**Copper-exposed versus untreated Cupriavidus metallidurans CH34 in mineral water after 5 days [1-152 of 305]**

Cupriavidus metallidurans CH34 carries many heavy-metal resistance systems, including the plasmid-borne cop genes for periplasmic copper detoxification. In mineral water with low copper concentrations the cells enter a viable-but-nonculturable state and then spontaneously recover culturability over the following days. This comparison contrasts whole-cell proteomes of copper-exposed and untreated cells after 5 days, during the recovery phase.

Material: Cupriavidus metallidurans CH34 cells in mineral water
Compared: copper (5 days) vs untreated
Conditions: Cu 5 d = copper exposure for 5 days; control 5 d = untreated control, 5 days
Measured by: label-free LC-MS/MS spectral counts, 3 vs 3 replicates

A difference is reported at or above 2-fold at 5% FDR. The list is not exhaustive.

Of 2570 proteins tested, 168 were higher and 137 lower in “Cu 5 d” than in “control 5 d”.

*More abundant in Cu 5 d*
gene,name,factor,replicates_agreeing
acxB,Acetone carboxylase alpha subunit (Or Hydantoinase B/oxoprolinase),78x,3/3
pilL2,Histidine kinase,35x,3/3
copA1,CopA multi-Cu(II) oxidase involved in Cu(II)/Cu(I) resistance,29x,3/3
Rmet_2815,DUF934 domain-containing protein,23x,3/3
Rmet_5308,zf-TFIIB domain-containing protein,22x,3/3
Rmet_2104,Ancillary SecYEG translocon subunit,20x,3/3
pilJ,Type IV pilus transmembrane protein PilJ,20x,3/3
thiG,Thiazole synthase,19x,3/3
acxA,Acetone carboxylase beta subunit,18x,3/3
rhlE2,ATP-dependent RNA helicase,17x,3/3
ompP2,Outer membrane protein (Porin involved in diffusion of small hydrophilic molecules),16x,3/3
copA2,"Copper resistance protein A, multi-copper oxidase",13x,3/3
Rmet_1601,"Regulatory protein, MarR family",13x,3/3
Rmet_0294,Putative GTPase,12x,3/3
cysI,"Sulfite reductase, beta subunit (Hemoprotein with two 4Fe-4S domains)",11x,3/3
Rmet_5578,PepSY domain-containing protein,11x,3/3
rpmC,Large ribosomal subunit protein uL29,10x,3/3
gatA3,Amidase,9x,3/3
copR1,CopR regulator from the two components sensor/regulator family involved in Cu(II)/Cu(I) resistance,8.9x,3/3
Rmet_5989,"Cytochrome c, mono-and diheme variants",8.8x,3/3
hpnH,Putative hopanoid biosynthesis associated radical SAM protein,8.8x,3/3
pstS,Phosphate-binding protein PstS,8.7x,3/3
Rmet_2984,DUF937 domain-containing protein,8.3x,3/3
acxC,Acetone carboxylase gamma subunit,8.2x,3/3
fliC2,Flagellin,8.2x,3/3
thiC,Phosphomethylpyrimidine synthase,8.2x,3/3
pilB,Type IV pilus assembly protein PilB,7.9x,3/3
Rmet_0896,Transcription regulator protein,7.8x,3/3
Rmet_2670,Methyltransferase,7.5x,3/3
Rmet_0847,Serine protease,7.5x,3/3
folE2-2,GTP cyclohydrolase FolE2 2,7.4x,3/3
Rmet_1422,Transmembrane protein,7.4x,3/3
nimB,Heavy metal cation tricomponent efflux membrane fusion protein NimB (CzcB-like),7.4x,3/3
Rmet_0837,Hydroxamate-type ferrisiderophore receptor,7x,3/3
phaZ1,Intracellular poly(3-hydroxybutyrate) depolymerase,7x,3/3
hoxX,Hydrogenase maturation factor hoxX,6.8x,3/3
Rmet_3368,N-acetyltransferase domain-containing protein,6.6x,3/3
exbB1,Biopolymer transport exbB protein MotA/TolQ/ExbB proton channel,6.5x,3/3
Rmet_5250,"Methyl-accepting chemotaxis protein, sensory transducer",6.3x,3/3
ispH,4-hydroxy-3-methylbut-2-enyl diphosphate reductase,6.3x,3/3
hypD1,Hydrogenase maturation factor,6.2x,3/3
Rmet_3665,M20_dimer domain-containing protein,6x,3/3
lipA,Lipoyl synthase,6x,3/3
Rmet_0176,Soluble lytic murein transglycosylase,6x,3/3
Rmet_0292,Tetratricopeptide TPR_2 repeat protein,5.8x,3/3
Rmet_2668,AAA domain-containing protein,5.8x,3/3
copB1,CopB outer membrane protein involved in Cu(II)/Cu(I) resistance,5.7x,3/3
copI,"Blue (Type 1) copper domain protein, CopI putative oxido-reductase protein involved in Cu(II)/Cu(I) resistance",5.7x,3/3
Rmet_3680,Response regulator receiver domain protein (CheY-like),5.6x,3/3
Rmet_3683,Methyl-accepting chemotaxis sensory transducer,5.4x,3/3
cheY,Response regulator receiver domain protein,5.4x,3/3
rutE,Putative NADH dehydrogenase/NAD(P)H nitroreductase Rmet_1009,5.4x,3/3

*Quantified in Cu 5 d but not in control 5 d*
symbol,description,replicates_detected
czcE,"CzcE, involved in Cd(II), Zn(II), Co(II) resistance",3/3
phnD,Phosphonate/organophosphate ester transporter subunit periplasmic binding component of ABC superfamily,3/3
copK,Copper resistance protein K,3/3
copH,CopH involved in Cu(II)/Cu(I) resistance (CzcE-like protein) up with Mn,3/3
Rmet_3153,"ABC-type branched-chain amino acid transport system, periplasmic component",3/3
ftsK,DNA segregation ATPase ftsk/spoIIIE protein,3/3
Rmet_5118,Outer membrane protein (Porin) OmpC family,3/3
Rmet_2176,L-ornithine N(alpha)-acyltransferase,3/3
Rmet_5004,Antibiotic biosynthesis monooxygenase,3/3
rhlE1,ATP-dependent RNA helicase RhlE,3/3
Rmet_1578,Penicillin amidase or acylase,3/3
hemN,Coproporphyrinogen-III oxidase,3/3
Rmet_4172,Ferritin-like domain-containing protein,3/3
Rmet_4051,Putative glutathione S-transferase,3/3
hoxQ,HoxQ protein involved in nickel incorporation into hydrogenase-1 proteins(Belongs to CMGI-2),3/3
nemA,"N-ethylmaleimide reductase, FMN-linked",3/3
dacB,"D-Alanyl-D-alanine carboxypeptidase, S13 family",3/3
aspH,Aspartyl/Asparaginyl beta-hydroxylase,3/3
copB2,Copper resistance protein B,3/3
Rmet_5600,Uncharacterized protein,3/3
Rmet_4193,DUF4433 domain-containing protein,3/3
paaE,Beta-ketoadipyl CoA thiolase,3/3
repA,Replicase protein,3/3
pilG,Type IV pilus response regulator PilG,3/3
Rmet_1155,DUF411 domain-containing protein,3/3
exbD1,Biopolymer transport protein,3/3
cbbE1,Ribulose-phosphate 3-epimerase,3/3
Rmet_2831,Uncharacterized protein,3/3

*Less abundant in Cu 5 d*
gene,protein_name,factor,replicates_agreeing
Rmet_0392,"ABC-type nitrate/sulfonate/bicarbonate transport system, periplasmic component: TauT family",61x,3/3
Rmet_3207,Aldehyde dehydrogenase (NAD(+)),26x,3/3
nasF,"ABC-type transporter, periplasmic component: NitT family",19x,3/3
Rmet_0953,Putative branched-chain amino acid permease protein (ABC superfamily),16x,3/3
Rmet_5219,Ysc84 domain-containing protein,16x,3/3
gst1,Glutathione S-transferase,14x,3/3
dppF,Dipeptide transporter ATP-binding component of ABC superfamily,13x,3/3
Rmet_5904,tRNA_edit domain-containing protein,12x,3/3
soxZ,Sulfur oxidation protein (SoxZ),11x,3/3
coxS,"Putative carbon monoxide dehydrogenase, 2Fe-2S iron-sulfur small subunit",11x,3/3
Rmet_5062,"Hydroxyquinol 1,2-dioxygenase",11x,3/3
Rmet_4572,Putative GTP cyclohydrolase II,10x,3/3
Rmet_5011,Pyridine nucleotide-disulfide oxidoreductase,9.6x,3/3
pdhA,Pyruvate dehydrogenase E1 component subunit alpha,9.2x,3/3
Rmet_4006,Uncharacterized protein,9.1x,3/3
Rmet_0048,Lipoprotein membrane protein,8.6x,3/3
Rmet_1307,Membrane protein involved in aromatic hydrocarbon degradation (TbuX/FadL-like)(Belongs to CMGI-2),8.1x,3/3
glnG,DNA-binding transcriptional regulator NtrC,7.3x,3/3
Rmet_1094,Outer membrane protein beta-barrel domain-containing protein,7.2x,3/3
Rmet_0147,Peptidase family M48,7x,3/3
Rmet_2016,Uncharacterized protein,6.9x,3/3
Rmet_0337,"Putative regulatory protein, IclR family",6.8x,3/3
macA,Maleylacetate reductase,6.7x,3/3
glnK,Nitrogen regulatory protein PII-2,6.6x,3/3
tauC,"Taurine ABC-type transporter, permease component: TauT family",6.6x,3/3
Rmet_2126,"Transcriptional regulator, LysR-family",6.6x,3/3
hmvB,"Heavy metal cation tricomponent efflux, membrane fusion protein HmvB (CzcB-like)",6.5x,3/3
livG9,"ABC-type transporter, ATP-binding protein (LivG-like)",6.4x,3/3
Rmet_5883,Putative oxidoreductase,6.3x,3/3
aidB,Isovaleryl CoA dehydrogenase,6.3x,3/3
Rmet_4301,L-aspartate oxidase,6.2x,3/3
Rmet_0177,Putative NAD-dependent epimerase/dehydratase,5.8x,3/3
Rmet_1039,"Regulatory protein, RpfE type",5.7x,3/3
Rmet_4132,Dihydrolipoamide acetyltransferase component of pyruvate dehydrogenase complex,5.6x,3/3
Rmet_5012,Cupin_2 domain-containing protein,5.6x,3/3
Rmet_5876,DUF1269 domain-containing protein,5.6x,3/3
Rmet_4898,Putative patatin-like phospholipase,5.5x,3/3
coxM,Putative carbon-monoxide dehydrogenase (Acceptor),5.4x,3/3
bugT,Extra-cytoplasmic solute receptor,5.3x,3/3
ctpF,Cation-transporting ATPase F,5.2x,3/3
Rmet_4870,"Glutamate carboxypeptidase, metallopeptidase",5.1x,3/3
pcaB,"3-carboxy-cis,cis-muconate cycloisomerase",5x,3/3
Rmet_5919,PNPLA domain-containing protein,4.7x,3/3
Rmet_5664,DUF3761 domain-containing protein,4.6x,3/3
ureC,Urease subunit alpha,4.6x,3/3
Rmet_3513,"ABC-type transporter, periplasmic component",4.6x,3/3
Rmet_1874,"TRAP-type transporter, periplasmic component / DctP analogue",4.6x,3/3
Rmet_2801,"Peptidase M48, Ste24p zinc metalloprotease with chaperone function",4.5x,3/3
Rmet_1595,DUF4136 domain-containing protein,4.4x,3/3
yeiE,Putative DNA-binding transcriptional regulator,4.4x,3/3
Rmet_3647,Dodecin domain-containing protein,4.4x,3/3

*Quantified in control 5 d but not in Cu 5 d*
gene,protein,replicates_detected
Rmet_0804,"Putative membrane protease subunit, stomatin/prohibitin-like transmembrane protein",3/3
dppD,Dipeptide transporter ATP-binding component of ABC superfamily,3/3
livF9,"ABC transporter, ATP-binding subunit",3/3
creD,Inner membrane protein,3/3
Rmet_0239,Uncharacterized protein,3/3
pdhB,"Putative oxidoreductase (Puryvate dehydrogenase E1 component, beta subunit)",3/3
gltP2,"Dicarboxylate/amino acid:cation (Na+ or H+) symporter, DAACS family",3/3
Rmet_0952,"ABC-type transporter with twin-arginine translocation pathway signal, periplasmic component: HAAT family",3/3
amtB,Ammonium transporter,3/3
Rmet_5336,Adenosine specific kinase,3/3
cynS,Cyanate hydratase,3/3
Rmet_5407,DUF4347 domain-containing protein,3/3
Rmet_5355,DUF2950 domain-containing protein,3/3
livM2,"Leucine/isoleucine/valine transporter subunit, membrane component of ABC superfamily",3/3
Rmet_3611,CHAD domain-containing protein,3/3
livF8,"Leucine/isoleucine/valine transporter subunit, ATP-binding component of ABC superfamily",3/3
Rmet_4135,Lipoprotein,3/3
Rmet_2113,Metal-dependent hydrolase,3/3
yfjG,Ribosome association toxin RatA,3/3
Rmet_5617,Squalene/phytoene synthase,3/3
Rmet_1308,Alcohol dehydrogenase GroES-like protein (Belongs to CMGI-2),3/3

Copper resistance proteins are prominent among the increases: the multicopper oxidases CopA1 and CopA2 and the regulator CopR1 rise many-fold, and CopK, CopH and CzcE were detected only in copper-treated cells. Flagellin FliC2 and type IV pilus proteins PilJ, PilL2 and PilB are also higher, while pyruvate dehydrogenase subunits are lower. The large rise in acetone carboxylase subunits mainly reflects their loss from untreated cells by day 5; in the untreated cells, acetone carboxylase had been among the more abundant proteins at 5 hours.